Os03g0713000 Threonine dehydratase, Oryza sativa

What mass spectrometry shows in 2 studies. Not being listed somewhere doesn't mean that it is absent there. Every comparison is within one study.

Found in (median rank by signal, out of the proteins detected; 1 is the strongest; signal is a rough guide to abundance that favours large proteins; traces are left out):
  shoot	no. 2200 of 4300 (1 study)
  shoot (Oryza sativa with Rhizoctonia solani)	no. 2300 of 4300 (1 study)
  leaf	no. 3600 of 6200 (1 study)